== Q3UE31 (Uncharacterized protein KIAA0930 homolog) in Mus musculus ==

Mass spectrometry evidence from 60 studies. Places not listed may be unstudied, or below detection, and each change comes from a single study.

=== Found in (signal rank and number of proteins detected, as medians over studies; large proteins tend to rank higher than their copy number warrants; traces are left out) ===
• late 2-cell embryo | #1700 of 5200 (2 studies, 1600 to 1700)
• late 1-cell embryo | #1700 of 5200 (2 studies, 1600 to 1800)
• MII oocytes | #1700 of 5200 (2 studies, 1600 to 1900)
• bone marrow-derived macrophages | #2200 of 5700 (4 studies, 2000 to 4000)
• cancer-associated fibroblasts | #2400 of 5500 (1 study)
• MutuDC cells | #2800 of 6400 (1 study)
• J774A.1 cells | #2700 of 5900 (1 study)
• cortical neurons | #2700 of 5900 (2 studies, 2200 to 3200)
• Hepa 1-6 cells | #3300 of 7800 (1 study)
• inhibitory forebrain neurons | #2300 of 3800 (1 study)
• lung tumor | #3000 of 5500 (1 study)
• brain | #3500 of 7500 (8 studies, middle half 3400 to 4000)
• osteoclasts | #2400 of 3400 (1 study)
• hippocampus | #2900 of 4900 (8 studies, middle half 2600 to 3500)
• BMA3.1A7 cells | #3200 of 5500 (1 study)
• RAW264.7 cells | #3400 of 6200 (1 study)
• glomeruli | #4300 of 9700 (1 study)
• NIH-3T3 cells | #3600 of 6800 (1 study)
• striatum | #4100 of 8800 (1 study)
• immortalized bone marrow-derived macrophages | #3500 of 6300 (1 study)
• spinal cord macrophages | #4100 of 8400 (1 study)
• cerebellum | #3700 of 6900 (3 studies, 3600 to 4200)
• corpus callosum | #3000 of 4500 (1 study)
• muscle stem cells | #3800 of 6900 (1 study)
• hippocampal neurons | #4200 of 8000 (1 study)
• BV-2 cells | #4200 of 8100 (1 study)
• microglia | #4000 of 7200 (2 studies)
• podocytes | #4100 of 7400 (1 study)
• liver | #4400 of 8100 (2 studies, 3300 to 5500)
• kidney | #5100 of 11000 (1 study)
• brown adipose tissue | #4400 of 7900 (1 study)
• E0771 cells | #3900 of 6000 (1 study)
• spinal cord stem cell cultures | #4600 of 7700 (1 study)
• tenocytes | #4200 of 6200 (1 study)
• visceral adipose tissue | #5100 of 8700 (1 study)
• retina | #4900 of 7500 (2 studies, 4500 to 5300)
• embryo head | #4900 of 7400 (1 study)
• CD8+ T cells | #5000 of 7700 (2 studies, 4800 to 5300)
• cultured microglia | #4900 of 7000 (1 study)
• subcutaneous adipose tissue | #5800 of 8700 (1 study)

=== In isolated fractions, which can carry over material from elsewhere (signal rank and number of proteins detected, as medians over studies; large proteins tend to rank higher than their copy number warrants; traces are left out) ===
• RAW264.7 cells, phagosomes | #630 of 2800 (1 study)

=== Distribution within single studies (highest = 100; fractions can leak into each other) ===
• brain 100, kidney 45, liver 36
• fractions of neural stem cells: cytosol 100, whole 72, nucleus 40

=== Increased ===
• mouse embryonic fibroblasts and early iPSC colonies during reprogramming with Yamanaka factors | day 3 vs day 0 of reprogramming, wild-type | 2.2x (n=3)
• mouse embryonic fibroblasts and early iPSC colonies during reprogramming with Yamanaka factors | day 3 vs day 0 of reprogramming, CYLD-deficient | 2.5x (n=3)
• liver of male C57BL/6 mice | CCl4 vs olive oil control | 1.3x (n=3)
• pancreas of mice | cerulein-induced acute pancreatitis vs sham | 1.9x (n=6)
• spleen of C57BL/6J mice | 4 weeks vs 1 week of age | quantified only in 4 weeks (n=10)

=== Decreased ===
• primary B cells from mouse lymph nodes | activated vs naive | 8.1x (n=3)
• CD19+ B cells sorted from lymph nodes of adult C57BL/6 mice | LPS and IL-4 (24 h) vs naive | 2.2x (n=3)
• B cells purified from lymph nodes of adult C57BL/6 mice | anti-CD40 + IL-4 (40 h) vs naive | 2x (n=3)
• B cells purified from lymph nodes of adult C57BL/6 mice | anti-IgM + anti-CD40 + IL-4 (40 h) vs naive | 2.1x (n=3)
• MutuDC dendritic cell line from mouse | CpG vs mock | 2.2x (n=3)
• phagosomes isolated from RAW264.7 mouse macrophages | IFN-γ activation vs resting | 2.2x (n=3)

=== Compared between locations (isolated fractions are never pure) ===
• Mus musculus | brain capillary fraction vs whole brain lysate | 5.3x higher (n=4)
• Mus musculus | kidney vs brain | 2.2x lower (n=2)
• Mus musculus | liver vs brain | 2.8x lower (n=2)
• mouse neural stem cells | nucleus vs whole cell input | 1.8x lower (n=4)
• mouse neural stem cells | nucleus vs cytosol | 2.5x lower (n=4)
• Mus musculus | pDC vs cDC2 | 2.2x lower (n=4)

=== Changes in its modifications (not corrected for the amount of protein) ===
• S279 phosphorylation (Q3UE31): ULK1/ULK2 double knockout mouse embryonic fibroblasts | HBSS starvation (1 h) vs fed DMEM, in ULK1-re-expressing cells | 1.5x lower (n=5)
• S304 phosphorylation (Q3UE31): mouse NMuMG mammary epithelial cells stably expressing the indicated construct | full-length Fgfr2 overexpression vs GFP | 1.5x higher (n=4)
• S304 phosphorylation (Q3UE31): mouse NMuMG mammary epithelial cells stably expressing the indicated construct | Fgfr2 lacking exon 18 overexpression vs GFP | 2.4x higher (n=4)
• S304 phosphorylation (Q3UE31): mouse NMuMG mammary epithelial cells stably expressing the indicated construct | Fgfr2 lacking exon 18 vs full-length Fgfr2 | 1.6x higher (n=4)
• S324 phosphorylation (Q3UE31): mouse NMuMG mammary epithelial cells stably expressing the indicated construct | full-length Fgfr2 overexpression vs GFP | 1.7x higher (n=4)
• S324 phosphorylation (Q3UE31): mouse NMuMG mammary epithelial cells stably expressing the indicated construct | Fgfr2 lacking exon 18 overexpression vs GFP | 2.4x higher (n=4)
• S362 phosphorylation (Q3UE31): mouse NMuMG mammary epithelial cells stably expressing the indicated construct | full-length Fgfr2 overexpression vs GFP | 1.9x higher (n=4)
• S362 phosphorylation (Q3UE31): mouse NMuMG mammary epithelial cells stably expressing the indicated construct | Fgfr2 lacking exon 18 overexpression vs GFP | 3.3x higher (n=4)